== Protein NEDD1 (Nedd1) in Mus musculus ==

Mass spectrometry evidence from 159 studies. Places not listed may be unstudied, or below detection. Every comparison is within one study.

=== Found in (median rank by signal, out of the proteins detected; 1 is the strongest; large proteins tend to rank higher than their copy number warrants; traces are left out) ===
- oocytes: #1000 of 3700 (1 study)
- full-grown oocytes: #1400 of 4200 (1 study)
- Hepa 1-6 cells: #1800 of 6100 (2 studies, 1500 to 2100)
- lung fibroblasts: #2100 of 7100 (1 study)
- ML-1 cells: #2200 of 7000 (1 study)
- embryo head: #2300 of 7400 (1 study)
- mammary tumor cells: #1400 of 2700 (1 study)
- intestine: #2500 of 8000 (1 study)
- B cells: #2400 of 6800 (2 studies, 1900 to 2900)
- reticulocytes: #1300 of 2000 (1 study)
- cytotoxic T cells: #2500 of 6600 (5 studies, 2400 to 2900)
- Th2 cells: #2700 of 7200 (2 studies)
- blood progenitor cells: #2900 of 8300 (1 study)
- round spermatids: #2500 of 6100 (2 studies, 2400 to 2600)
- T-cell blasts: #2100 of 4100 (1 study)
- neocortex: #2400 of 5100 (1 study)
- osteoclasts: #1900 of 3400 (1 study)
- LLC cells: #2500 of 5500 (1 study)
- B16-F10 cells: #3100 of 7400 (1 study)
- spermatocytes: #3000 of 7000 (1 study)
- preCFU-E bone marrow progenitors: #2400 of 4400 (1 study)
- lymph node T cells: #3100 of 7000 (1 study)
- activated CD4+ T cells: #2600 of 4600 (2 studies, 2200 to 3000)
- iKras PDAC cells: #2700 of 5100 (1 study)
- spermatogonia: #3300 of 7300 (1 study)
- pancreatic epithelial cells: #2800 of 5400 (1 study)
- T cells: #3200 of 6800 (2 studies, 3000 to 3300)
- bone marrow neutrophils: #2500 of 4200 (1 study)
- Th17 cells: #3000 of 6000 (1 study)
- anterior presomitic mesoderm: #3400 of 7500 (1 study)
- posterior presomitic mesoderm: #3400 of 7400 (1 study)
- embryonic fibroblasts: #3300 of 6600 (16 studies, middle half 2800 to 3800)
- CD4+ T cells: #3400 of 7100 (6 studies, 3100 to 4000)
- lung tumor: #2700 of 4400 (1 study)
- nucleus pulposus: #2600 of 4300 (1 study)
- spinal cord neural stem cells: #3000 of 5400 (1 study)
- activated splenocytes: #2900 of 5000 (1 study)
- preMegE bone marrow progenitors: #2700 of 4200 (1 study)
- mini-oocytes: #3200 of 6000 (1 study)
- NIH-3T3 cells: #3500 of 6800 (3 studies, 3300 to 3800)
- spinal cord stem cell cultures: #3700 of 7700 (1 study)
- CGR8 cells: #3300 of 6000 (1 study)
- mIMCD-3 cells: #3000 of 5100 (2 studies, 2800 to 3200)
- somites: #3700 of 7500 (1 study)
- MEF cells: #3000 of 5100 (1 study)
- E0771 cells: #3300 of 6000 (1 study)
- colon epithelial cells: #3400 of 6200 (2 studies, 2400 to 4300)
- activated B cells: #3800 of 7800 (2 studies, 3700 to 3800)
- natural killer cells: #2900 of 4600 (1 study)
- CD8+ T cells: #3500 of 6800 (9 studies, middle half 2600 to 3800)
- bone marrow monocytes: #2800 of 4200 (1 study)
- tenocytes: #3500 of 6200 (1 study)
- podocytes: #3800 of 7400 (1 study)
- brain endothelial cells: #3300 of 5500 (1 study)
- primary myoblasts: #3400 of 6000 (1 study)
- MII oocytes: #3300 of 5200 (2 studies, 3200 to 3300)
- BV-2 cells: #3800 of 7100 (2 studies, 3500 to 4100)
- testis: #4200 of 8400 (3 studies, 3600 to 4300)
- head: #3500 of 5800 (1 study)
- embryonic stem cells: #3700 of 6400 (7 studies, 2500 to 3700)
- hepatoma cells: #4300 of 8600 (1 study)
- soleus muscle: #3200 of 4800 (1 study)
- γδT17 cells: #3600 of 6100 (1 study)
- neuroblastoma tumor: #4200 of 8200 (2 studies, 3900 to 4600)
- retinal progenitor cells: #3300 of 4700 (1 study)
- B16 cells: #3600 of 5600 (1 study)
- MutuDC cells: #3900 of 6400 (1 study)
- bone marrow-derived macrophages: #3900 of 6300 (3 studies, 3800 to 3900)
- muscle stem cells: #4000 of 6900 (1 study)
- spleen: #4500 of 8200 (4 studies, 2300 to 5400)
- Neuro-2a cells: #4200 of 7200 (2 studies, 4100 to 4300)
- cardiac outflow tract: #3900 of 6200 (1 study)
- C2C12 cells: #4300 of 7200 (1 study)
- fibroblasts: #4000 of 6400 (2 studies, 2900 to 5100)
- RAW264.7 cells: #4000 of 6200 (1 study)
- glomeruli: #5000 of 9700 (1 study)
- heart: #4100 of 6500 (2 studies, 3600 to 4600)
- immortalized bone marrow-derived macrophages: #4100 of 6300 (1 study)
- IMG microglial cells: #4600 of 7700 (2 studies, 4200 to 4900)
- mast cells: #4200 of 6600 (1 study)
- AML cells: #3900 of 5600 (1 study)
- MH22a cells: #4100 of 6300 (1 study)
- colon epithelium (Mus musculus with Citrobacter rodentium): #4200 of 6300 (1 study)
- liver: #4300 of 6500 (6 studies, 3900 to 7300)
- spinal cord macrophages: #5000 of 8400 (1 study)
- pluripotent stem cells: #4600 of 7000 (1 study)
- kidney: #4800 of 7500 (4 studies, 1800 to 7300)
- microglia: #4800 of 7400 (3 studies, 4400 to 6600)
- ovary: #5000 of 7900 (1 study)
- lung: #5400 of 8200 (4 studies, 3600 to 5800)
- thymus: #5400 of 7900 (2 studies, 5300 to 5500)
- visceral adipose tissue: #5900 of 8700 (1 study)
- subcutaneous adipose tissue: #6000 of 8700 (1 study)

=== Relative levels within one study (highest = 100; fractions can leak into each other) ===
- BV-2 cells 100, microglia 64, cultured microglia 22
- fractions of 4T1 cells: small extracellular vesicles 100, 2800 g pellet 44, large extracellular vesicles 42, blebbisomes 30

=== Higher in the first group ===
- high-fat diet-induced obesity vs chow-fed control — inguinal white adipose tissue of adult male C57BL/6J mice — 3× (n=5)
- wild-type Citrobacter rodentium infection vs uninfected — intestinal epithelial cells isolated from the colon of mice — 1.3× (n=2)
- hepatocyte-specific Atg7 knockout vs control — cytoplasmic fraction of livers from 3-month-old C57BL/6 mice — 2.5×
- 450 mOsm/l medium vs 350 mOsm/l control, both at 37 °C — quiescent primary lung fibroblasts from mice, grown to confluence in culture — 1.4× (n=2)
- postnatal day 15 vs day 10 — oocytes isolated from mouse ovaries — 3.6× (n=6)
- beta-cell Vps41 knockout vs floxed control — pancreatic islets of female mice — 2.8× (n=3)
- Maea conditional knockout vs wild type — sorted blood reticulocytes of mice — 1.4× (n=3)
- Ube2h conditional knockout (Vav1-Cre) vs wild type — sorted blood reticulocytes of mice — 1.5× (n=3)
- Maea conditional knockout (Vav1-Cre) vs wild type — sorted blood reticulocytes of mice — 1.8× (n=2)
- spared nerve injury vs sham surgery, 14 days after — sciatic nerve of 4-week-old male mice — 1.9× (n=6)
- zygotene vs leptotene spermatocytes — sorted male germ cells from mouse testis — 1.5× (n=3)

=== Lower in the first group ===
- LPS + IL-4 stimulation vs naive — primary B cells from mouse lymph nodes, activated in culture — 1.8× (n=3)
- oxaliplatin (50 uM, 48 h) vs vehicle — cultured dorsal root ganglion explants of adult wild-type mice — 2.1× (n=4)
- 4 weeks vs 1 week of age — kidney of C57BL/6J mice — 2.3× (n=10)
- Neisseria OMVs (50 µg/mL, 24 h) vs PBS — mouse macrophages in culture — 1.6× (n=3)
- osmotic stress (sucrose 450 mosm/L, 24 h) vs control medium, both mock transfected — mouse embryonic fibroblast (MEF) cells — 1.7× (n=5)
- osmotic stress (sucrose 450 mosm/L, 24 h) vs control medium, both Bpgm knockdown — mouse embryonic fibroblast (MEF) cells — 1.8× (n=5)
- 4F mini-oocytes (day 21) vs in vivo fully grown oocytes — oocyte-like cells (mini-oocytes) induced in culture from mouse embryonic stem cells vs fully grown oocytes collected from ovaries of mice — 3.4× (n=3)
- 8F mini-oocytes (day 21) vs in vivo fully grown oocytes — oocyte-like cells (mini-oocytes) induced in culture from mouse embryonic stem cells vs fully grown oocytes collected from ovaries of mice — 1.8× (n=3)
- IFN-γ and LPS (24 h) vs untreated — mouse RAW264.7 macrophage cell line — 2.5× (n=3, technical repeats)

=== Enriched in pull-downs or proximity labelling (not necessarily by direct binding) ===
- IFT140 pull-down vs GFP control pull-down, in wild-type embryos — immunoprecipitates from E11.5 mouse embryos — 2.7× (n=6)

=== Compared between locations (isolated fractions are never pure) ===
- nucleus vs cytosol — mouse neural stem cells — 1.7× lower (n=4)
- TIS vs parental cell lysate — Mus musculus T-cell blasts — quantified only in CD8 T cells (n=3)
- exosomes vs parental cell lysate — Mus musculus T-cell blasts — 3.4× lower (n=3)

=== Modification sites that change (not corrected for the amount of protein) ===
- S379 phosphorylation (P33215): pilocarpine-induced status epilepticus vs mock treatment, both 24 h after, diazepam given to both — hippocampus of adult male C57BL/6N mice — 1.4× higher (n=4)
- S379 phosphorylation (P33215): 32 °C vs 37 °C, both in 350 mOsm/l medium — quiescent primary lung fibroblasts from mice, grown to confluence in culture — 1.6× lower (n=2)
- S379 phosphorylation (P33215): BVD-523 vs no inhibitor, Erk1 R84S, day 3 — mouse NIH3T3 cell clones stably expressing human Erk1 — 2.3× lower (n=3)
- S379 phosphorylation (P33215): Fgfr2 lacking exon 18 fused to Bicc1 vs full-length Fgfr2 fused to Bicc1 — mouse NMuMG mammary epithelial cells stably expressing the indicated construct — 1.5× higher (n=3)
- S411 phosphorylation (P33215): HBSS starvation (1 h) vs fed DMEM, in ULK1-re-expressing cells — ULK1/ULK2 double knockout mouse embryonic fibroblasts — 2.1× lower (n=5)